Title: GLYATL2, Glycine N-acyltransferase-like protein 2, Homo sapiens

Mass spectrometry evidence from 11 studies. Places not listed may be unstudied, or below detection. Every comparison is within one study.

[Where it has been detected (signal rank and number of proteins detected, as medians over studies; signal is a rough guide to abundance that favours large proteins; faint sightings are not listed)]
- SK-BR-3 cells; no. 1700 of 5600 (1 study)
- lung; no. 2400 of 4700 (1 study)
- BT-20 cells; no. 2200 of 4000 (1 study)
- MDA-MB-468 cells; no. 4500 of 8200 (2 studies, 2800 to 6200)
- ovarian tumor; no. 4300 of 6400 (1 study)

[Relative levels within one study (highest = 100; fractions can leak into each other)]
- HCC1569 cells 100, HCC70 cells 70, HCC1954 cells 49, HCC1937 cells 17, down to LCC2 cells 10
- HCC2157 cells 100, MDA-MB-468 cells 62, HCC1937 cells 19, MDA-MB-453 cells 18, down to MDA-MB-231 cells 17
- MOLT-13 cells 100, MN-60 cells 70, MHH-CALL-2 cells 34, TMD5 cells 26, down to PF-382 cells 6

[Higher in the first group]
- CD44 siRNA knockdown vs control [human MDA-MB-468 breast cancer cells]: 1.3-fold (n=3)
- EZH2 inhibitor vs DMSO [human OCI-Ly7 diffuse large B cell lymphoma cells]: 4.1-fold (n=4)
- temozolomide for 13 days vs untreated [human U251 glioblastoma cells under continuous temozolomide treatment]: 2-fold (n=5)

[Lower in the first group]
- temozolomide for 6 days vs untreated [human U251 glioblastoma cells under continuous temozolomide treatment]: 1.6-fold (n=5)
- temozolomide for 21 days vs untreated [human U251 glioblastoma cells under continuous temozolomide treatment]: 1.9-fold (n=5)